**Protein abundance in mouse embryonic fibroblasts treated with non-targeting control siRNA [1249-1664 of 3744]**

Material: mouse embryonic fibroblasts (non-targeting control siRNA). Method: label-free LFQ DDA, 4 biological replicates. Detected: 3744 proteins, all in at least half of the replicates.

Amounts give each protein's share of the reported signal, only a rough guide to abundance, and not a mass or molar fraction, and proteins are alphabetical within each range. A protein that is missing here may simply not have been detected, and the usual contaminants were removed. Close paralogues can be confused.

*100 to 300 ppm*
- Abcd3
- Acin1
- Aip
- Akr1b8
- Anln
- Anxa11
- Arfip1
- Atl3
- Baz1b
- Bicd2
- Btf3l4
- Carm1
- Cda
- Cherp
- Cip2a
- Clint1
- Col1a2
- Colgalt1
- Creld2
- Ctnna1
- Ctsl
- Dad1
- Ddx18
- Ddx42
- Drg1
- Ebp
- Edc4
- Eif5
- Emc2
- Eml4
- Erp44
- Fads2
- Fads3
- FAM120A
- Fhl3
- Fkbp5
- Ftsj3
- Gcn1
- Get3
- Gorasp2
- Gpatch4
- Hacd3
- Hexim1
- Hook3
- Hp1bp3
- Lamtor5
- Larp4
- Lig3
- Lsm6
- Magt1
- Map1lc3b/Map1lc3a
- Map2k4
- Mapk3
- Mfge8
- Mob1a/Mob1b
- Mydgf
- Myl12b
- Ncapg
- Ncaph
- Ndufab1
- Niban2
- Nln
- Noc2l
- Nsf
- Nup43
- Nup50
- Nup98
- Otud6b
- Pbdc1
- Pdcd11
- Pdcd6
- Pdlim7
- Pgm1
- Pgrmc2
- Ppp1r2
- Ppp1r8
- Prmt5
- Ptbp3
- Raver1
- Rcc1
- Rcn1
- Rcn3
- Rfc2
- Rprd1b
- Rrm2
- Rrs1
- Rsu1
- Sar1b
- Scamp3
- Sec23ip
- Sec62
- Seh1l
- Sf3a2
- Sf3b5
- Sfr1
- Smc3
- Smndc1
- Snx12
- Snx5
- Spag9
- Supt5h
- Swi5
- Syap1
- Tcerg1
- Tial1
- Tmed2
- Tmem43
- Tmx3
- Trap1
- Ttc1
- Ttn
- Tuba1c
- Twf2
- Ubap2
- Ubl5
- Ubqln4
- Ufd1
- Ufm1
- Uqcr10
- Vmp1
- Wbp2
- Xpo5

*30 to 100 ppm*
- Aaas
- Aacs
- Acaa2
- Acads
- Acot13
- Ada
- Adpgk
- Agps
- Aldh9a1
- Ap2a1
- Ap3m1
- Apeh
- Arfgap2
- Arfgap3
- Arhgef2
- Arl6ip5
- Asph
- Atp5mk
- Atp6v0d1
- Bax
- Bcas2
- Bcl2l13
- Bgn
- Birc6
- Blvrb
- Bola2
- Bpnt1
- Brix1
- Bud31
- Cab39
- Capn1
- Carhsp1
- Cbr1
- Ccar1
- Ccdc124
- Ccdc47
- Ccnb1
- Cd2ap
- Cd44
- Cd81
- Cd9
- Cdkn2a
- Cers2
- Chaf1b
- Chchd3
- Chordc1
- Ciapin1
- Clasp2
- Cmpk1
- Cndp2
- Cnpy3
- Cntrl
- Commd2
- Cops7a
- Cpne1
- Crabp1
- Ctbp1
- Ctcf
- Ctsa
- Cul3
- Cyb5a
- Cyfip1
- Dab2
- Dag1
- Dctn3
- Ddx19a
- Ddx23
- Ddx46
- Denr
- Derl1
- Dhrs1
- Dlst
- Dnajc3
- Dnajc7
- Drg2
- Dusp3
- Dusp9
- Dynlt1
- Ebna1bp2
- Echs1
- Eea1
- Eef1e1
- Ehd2
- Eif4ebp1
- Eif4g2
- Elac2
- Elp1
- Emc8
- Emd
- Eny2
- Epb41l3
- Exosc3
- Exosc5
- Exosc6
- F11r
- Faf2
- Farp1
- Farsa
- Farsb
- Fip1l1
- Flii
- Fmnl3
- Fundc2
- Gatad2b
- Gcat
- Get4
- Gfus
- Gmfb
- Gnai3
- Gnl3
- Gns
- Gps1
- Grb2
- Gss
- Gtf2f2
- Gtpbp4
- Hdgfl2
- Heatr1
- Heatr3
- Hells
- Hk1
- Hnrnph3
- Hnrnpul1
- Huwe1
- Iars2
- Igf2bp2
- Igf2bp3
- Igf2r
- Ikbip
- Inf2
- Isyna1
- Kif11
- Kif15
- Kif4
- Kpna6
- Lamc1
- Lamtor3
- Larp7
- Ldlr
- Lin7c/Lin7a
- Lmf2
- Lsm4
- Maged1
- Man2a1
- Map2k2
- Map3k20
- Mapkapk2
- Mavs
- Mbd3
- Med12
- Med22
- Mesd
- Mfap1b/Mfap1a
- Mical1
- Mki67
- Mprip
- Mri1
- Mrps35
- Msh6
- Mthfd2
- Mtr
- Mtrex
- Mvd
- Myef2
- Myh11
- Nampt
- Napa
- Ncbp1
- Ndufa9
- Ndufs1
- Nedd4l
- Nfu1
- Nmral1
- Nop10
- Nploc4
- Nt5c2
- Nudt5
- Nup205
- Nup35
- Nxn
- Ociad1
- P3h1
- Pabpc4
- Pafah1b3
- Pak1ip1
- Palld
- Papss1
- Pawr
- Pbk
- Pc
- Pex19
- Pfdn5
- Pgls
- Pgm2
- Phf5a
- Pih1d1
- Plod2
- Plod3
- Pmvk
- Pno1
- Polr2c
- Ppih
- Ppme1
- Ppp1r11
- Ppp2r1b
- Ppp2r2a
- Prkci
- Prpf31
- Prpf40a
- Prpf6
- Prps2
- Prrc2c
- Psmd10
- Psmg2
- Ptk7
- Ptpa
- Ptpn11
- Pttg1ip
- Pygb
- Qdpr
- Rab18
- Rab35
- Racgap1
- Rae1
- Rbm12
- Rbms2
- Rfc3
- Rnaseh2c
- Rnpep
- Rnps1
- Rpa3
- Rpap3
- Rps6ka3
- Rrp9
- Samm50
- Sart3
- Scd2/Scd1/Scd3
- Sec63
- Sh3bgrl3
- Sh3glb1
- Skic8
- Slc7a1
- Slirp
- Slk
- Smad2
- Smarca4
- Smarcb1
- Smarcc2
- Smarce1
- Snap23
- Snrpb2
- Snw1
- Snx6
- Snx9
- Sorbs3
- Spcs1
- Srp14
- Srp9
- Srsf11
- Stat3
- Stau1
- Stx7
- Stxbp1
- Tacc3
- Tbl3
- Tmed5
- Tomm20
- Tor1aip2
- Tpd52
- Trip13
- Trir
- Tsfm
- Tsnax
- Txnrd1
- U2surp
- Uba3
- Ube2k
- Ubl4a
- Ubtf
- Ubxn4
- Uchl5
- Ugp2
- Uqcrq
- Usp9x
- Vps4b
- Wdr12
- Wdr18
- Wdr3
- Wdr75
- Zc3h15
- Zc3h18
- Zmpste24
- Znf706
- Zw10